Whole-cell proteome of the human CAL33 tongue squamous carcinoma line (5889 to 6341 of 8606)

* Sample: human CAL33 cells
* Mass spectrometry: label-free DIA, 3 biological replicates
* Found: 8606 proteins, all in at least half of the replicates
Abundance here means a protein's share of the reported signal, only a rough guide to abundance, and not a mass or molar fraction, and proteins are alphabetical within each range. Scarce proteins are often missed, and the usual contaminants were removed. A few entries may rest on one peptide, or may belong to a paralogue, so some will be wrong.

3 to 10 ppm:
gene_name	accession
ABCB6	Q9NP58
ABCG2	Q9UNQ0
ACOT11	Q8WXI4
ACP5	P13686
AGGF1	Q8N302
AGPAT3	Q9NRZ7
AKAP11	Q9UKA4
AKAP17A	Q02040
AKT1	P31749
ALDH1L2	Q3SY69
ALG10/ALG10B	Q5BKT4
AMBRA1	Q9C0C7
ANK3	Q12955
ANKRD16	Q6P6B7
ANKRD39	Q53RE8
ANKRD40	Q6AI12
ANKRD44	Q8N8A2
ANKZF1	Q9H8Y5
AP1S2	P56377
AP5S1	Q9NUS5
AP5Z1	O43299
APOL1	O14791
ARHGAP21	Q5T5U3
ARHGAP6	O43182
ARMCX3	Q9UH62
ARMH3	Q5T2E6
ASB6	Q9NWX5
ASPHD1	Q5U4P2
ATG13	O75143
ATG16L1	Q676U5
ATP2A1	O14983
BCKDK	O14874
BLOC1S3	Q6QNY0
BLOC1S4	Q9NUP1
BOLA3	Q53S33
BRAF	A0A2R8Y8E0
BRD1	O95696
BRD8	Q9H0E9
BRD9	Q9H8M2
C14orf119	Q9NWQ9
C15orf39	Q6ZRI6
C19orf47	Q8N9M1
C1GALT1C1	Q96EU7
C1orf50	Q9BV19
C6orf120	Q7Z4R8
CALCOCO2	Q13137
CALD1	Q05682
CAMSAP3	Q9P1Y5
CARD11	Q9BXL7
CCDC186	Q7Z3E2
CD5	P06127
CDAN1	Q8IWY9
CDC42BPA	Q5VT25
CDC42BPB	Q9Y5S2
CDC42EP2	O14613
CDC42SE2	Q9NRR3
CDC45	O75419
CDC7	O00311
CDCA7L	Q96GN5
CDCP1	Q9H5V8
CDKN1A	P38936
CDKN2C	P42773
CENPC	Q03188
CENPS	Q8N2Z9
CEP131	Q9UPN4
CEP20	Q96NB1
CEP57L1	E5RFY4
CES2	O00748
CHAC2	Q8WUX2
CHCHD10	Q8WYQ3
CHCHD6	Q9BRQ6
CHID1	Q9BWS9
CHM	P24386
CLASRP	Q8N2M8
CLMN	Q96JQ2
CLSPN	Q9HAW4
CMIP	Q8IY22
CMTR2	Q8IYT2
CNKSR1	Q969H4
COL20A1	Q9P218
COMMD5	Q9GZQ3
COMMD6	Q7Z4G1
COMTD1	Q86VU5
CORO1A	P31146
COX18	Q8N8Q8
COX19	Q49B96
CPEB2	Q7Z5Q1
CRTC1	Q6UUV9
CSNK1G2	P78368
CSRP2	Q16527
CTDNEP1	O95476
CTIF	O43310
CTSV	O60911
CYFIP2	Q96F07
CYSTM1	Q9H1C7
DCAF11	Q8TEB1
DCAF6	Q58WW2
DCAKD	Q8WVC6
DCP2	Q8IU60
DDX55	Q8NHQ9
DENND3	E9PF32
DENND6A	Q8IWF6
DGAT1	O75907
DHDDS	Q86SQ9
DHX34	Q14147
DMAC2L	Q99766
DNAJB14	Q8TBM8
DNM1	Q05193
DPP7	Q9UHL4
DST	Q03001
DTD2	Q96FN9
DTNBP1	Q96EV8
DVL1	O14640
DYNC2I2	Q96EX3
EDRF1	Q3B7T1
ELL	P55199
ELMO2	Q96JJ3
ELP4	Q96EB1
ELP5	Q8TE02
ENDOG	Q14249
ENPP4	Q9Y6X5
EPB41	P11171
EPB41L2	O43491
ESCO1	Q5FWF5
ETS1	P14921
ETV3	P41162
EXOC6	Q8TAG9
F8A1	P23610
FAM111B	Q6SJ93
FAM114A1	Q8IWE2
FAM177A1	Q8N128
FAM20B	O75063
FASTKD1	Q53R41
FBLN1	P23142
FBXO11	Q86XK2
FBXO45	P0C2W1
FDX2	Q6P4F2
FECH	P22830
FGD6	Q6ZV73
FHIP2B	Q86V87
FILIP1L	Q4L180
FIRRM	Q9NSG2
FKBP10	Q96AY3
FOCAD	S4R400
FPGS	Q05932
FUT5/FUT3/FUT6	Q11128
GFOD2/GFOD1	Q3B7J2
GGNBP2	Q9H3C7
GLUL	P15104
GMEB2	Q9UKD1
GOLGA1	Q92805
GPSM2	P81274
GRB10	Q13322
GSTT2B	P0CG30
GXYLT1	Q4G148
H0Y858	H0Y858
H6PD	O95479
HAUS1	Q96CS2
HAUS3	Q68CZ6
HDAC4	P56524
HDAC7	Q8WUI4
HDDC3	Q8N4P3
HEATR5A	Q86XA9
HELZ	P42694
HERPUD2	Q9BSE4
HES1	Q14469
HIRA	P54198
HMMR	O75330
HOXD11	P31277
HSDL1	Q3SXM5
HTD2	P86397
IFI30	P13284
IFT74	Q96LB3
IKBKB	O14920
IMPACT	Q9P2X3
ING3	Q9NXR8
INPP5A	Q14642
INPPL1	O15357
IRAK4	Q9NWZ3
ITGA5	P08648
JAM3	Q9BX67
JMJD1C	Q15652
KATNB1	Q9BVA0
KATNIP	O60303
KCTD20	Q7Z5Y7
KCTD3	Q9Y597
KIAA0930	Q6ICG6
KIAA1143	Q96AT1
KIF13A	Q9H1H9
KIF15	Q9NS87
KLHDC4	Q8TBB5
KLK6	Q92876
KMT2D	O14686
KNTC1	P50748
KRT19	K7EMS3
KXD1	Q9BQD3
L1CAM	P32004
LAMC2	Q13753
LCK	P06239
LGMN	Q99538
LIAS	O43766
LRIF1	Q5T3J3
LRRC8D	Q7L1W4
LYRM2	Q9NU23
MAFK	O60675
MAGI1	Q96QZ7
MANEAL	Q5VSG8
MAP1B	P46821
MAP3K4	Q9Y6R4
MAP4K3	Q8IVH8
MAU2	Q9Y6X3
MB21D2	Q8IYB1
MBIP	Q9NS73
MCC	P23508
MCM10	Q7L590
MECR	Q9BV79
MED12	Q93074
MED28	Q9H204
METTL15	A6NJ78
METTL17	Q9H7H0
METTL5	Q9NRN9
MFSD6	Q6ZSS7
MKNK1	Q9BUB5
MKNK2	Q9HBH9
MKRN1	Q9UHC7
MKRN2	Q9H000
MMGT1	Q8N4V1
MND1	Q9BWT6
MPP1	Q00013
MRPL52	Q86TS9
MSH3	P20585
MSI1	O43347
MT-CO3	P00414
MTIF2	P46199
MTM1	Q13496
MTMR12	Q9C0I1
MTR	Q99707
MUTYH	Q9UIF7
MYD88	Q99836
MYL9	P24844
MYO1D	O94832
MYSM1	Q5VVJ2
MZT2A	Q6P582
NAT9	Q9BTE0
NAV2	Q8IVL1
NCK2	O43639
NCOA4	Q13772
NDOR1	Q9UHB4
NDUFC1	O43677
NEDD4L	Q96PU5
NFKBIA	P25963
NFRKB	Q6P4R8
NGRN	Q9NPE2
NKD2	Q969F2
NKX2-8	O15522
NME3	Q13232
NMES1	Q9C002
NMT2	O60551
NPY	P01303
NRBF2	Q96F24
NT5DC2	Q9H857
NT5DC3	Q86UY8
NTAQ1	Q96HA8
NUP210	Q8TEM1
OBI1	Q5W0B1
OIP5	O43482
OPTN	Q96CV9
ORC1	Q13415
OSBPL10	Q9BXB5
OSBPL1A	Q9BXW6
OSBPL2	Q9H1P3
OXLD1	Q5BKU9
OXNAD1	Q96HP4
PARP10	Q53GL7
PBX1	P40424
PBXIP1	Q96AQ6
PDSS2	Q86YH6
PECAM1	P16284
PEG10	A0A087WUL4
PET117	Q6UWS5
PHACTR2	O75167
PIBF1	Q8WXW3
PIGBOS1	A0A0B4J2F0
PIK3R1	P27986
PLAU	P00749
PLCG2	P16885
PLEKHA5	Q9HAU0
PLEKHA7	Q6IQ23
PLEKHO2	Q8TD55
POGLUT3	Q7Z4H8
POLE2	P56282
POLG	P54098
POLR3D	P05423
PPDPF	Q9H3Y8
PPFIBP2	Q8ND30
PPOX	P50336
PPP4R3B	Q5MIZ7
PRELID3B	Q9Y3B1
PRSS8	Q16651
PTEN	P60484
PTK6	Q13882
PTOV1	Q86YD1
PTPN14	Q15678
PTPN3	P26045
PTPN9	P43378
PTPRA	P18433
PUS10	Q3MIT2
PYURF	Q96I23
R3HCC1	Q9Y3T6
RAB29	O14966
RABL2A/RABL2B	Q9UBK7
RAD51	Q06609
RAD54B	Q9Y620
RALGAPA1	Q6GYQ0
RAPGEFL1	Q9UHV5
RAPH1	Q70E73
RBM4B	Q9BQ04
RBMX2	Q9Y388
RECQL4	O94761
RELB	Q01201
RFFL	Q8WZ73
RFX3	P48380
RGS3	P49796
RINT1	Q6NUQ1
RIPK2	O43353
RMI2	Q96E14
RMND1	Q9NWS8
RNF14	Q9UBS8
RNF170	Q96K19
RNF5	Q99942
RPS6KA6	Q9UK32
RPS6KB2	Q9UBS0
RREB1	Q92766
RSRC2	Q7L4I2
RUNX1	Q01196
SAP30	O75446
SBF2	Q86WG5
SDHD	O14521
SELENOH	Q8IZQ5
SEMA4B	Q9NPR2
SEPTIN1	J3KNL2
SFXN4	Q6P4A7
SH2B1	Q9NRF2
SH3BGRL2	Q9UJC5
SH3RF1	Q7Z6J0
SHCBP1	Q8NEM2
SHKBP1	Q8TBC3
SHPRH	Q149N8
SIPA1L3	O60292
SIRT3	Q9NTG7
SLC12A9	Q9BXP2
SLC20A2	Q08357
SLC25A29	Q8N8R3
SLC27A6	Q9Y2P4
SLC7A6OS	Q96CW6
SLITRK6	Q9H5Y7
SMAD2	Q15796
SMG7	Q92540
SMIM26	A0A096LP01
SNIP1	Q8TAD8
SNUPN	O95149
SNX14	Q9Y5W7
SNX30	Q5VWJ9
SNX33	Q8WV41
SORT1	Q99523
SP1	P08047
SP2	Q02086
SPACA9	Q96E40
SPATA33	Q96N06
SPTLC3	Q9NUV7
STIM2	Q9P246
STK25	O00506
STXBP4	Q6ZWJ1
SYNGR1	O43759
SYS1	Q8N2H4
TAF10	Q12962
TANC2	Q9HCD6
TAPBPL	Q9BX59
TBC1D17	Q9HA65
TCEAL8	Q8IYN2
TEDC1	Q86SX3
TFPT	P0C1Z6
THADA	Q6YHU6
THAP12	O43422
THNSL1	Q8IYQ7
THYN1	Q9P016
TIFA	Q96CG3
TLE1	Q04724
TLR3	O15455
TMEM126B	Q8IUX1
TMEM128	Q5BJH2
TMEM14C	Q9P0S9
TMEM177	Q53S58
TMEM35B	Q8NCS4
TMEM68	Q96MH6
TNFAIP3	P21580
TNFRSF10B	O14763
TNIK	Q9UKE5
TOP3B	O95985
TPP1	O14773
TRAPPC11	Q7Z392
TRAPPC8	Q9Y2L5
TRAPPC9	Q96Q05
TRBV12-3	P01733
TRMT10A	Q8TBZ6
TRPM4	Q8TD43
TSEN2	Q8NCE0
TSKU	Q8WUA8
TSPYL2	Q9H2G4
TTC13	Q8NBP0
TTC38	Q5R3I4
TUBB1	Q9H4B7
TUBGCP5	Q96RT8
TUSC2	O75896
TYK2	P29597
UBALD1	Q8TB05
UBR3	Q6ZT12
USE1	Q9NZ43
USP32	Q8NFA0
USP48	Q86UV5
VEZF1	Q14119
VPS37B	Q9H9H4
VPS39	Q96JC1
VSIR	Q9H7M9
VTI1A	Q96AJ9
WDR13	Q9H1Z4
WDR59	Q6PJI9
WDR83	Q9BRX9
WFS1	O76024
WRN	Q14191
WWOX	Q9NZC7
WWP2	O00308
XPA	P23025
XYLT2	Q9H1B5
YJU2	Q9BW85
YOD1	Q5VVQ6
YPEL5	P62699
ZBED4	O75132
ZDHHC3	Q9NYG2
ZFP1	Q6P2D0
ZFX	P17010
ZKSCAN1	P17029
ZMYM3	Q14202
ZNF195	A0A087WT67
ZNF217	O75362
ZNF384	Q8TF68
ZNF428	Q96B54
ZNF512	Q96ME7
ZNF579	Q8NAF0
ZNF629	Q9UEG4
ZNF644	Q9H582
ZNF654	Q8IZM8
ZNF768	Q9H5H4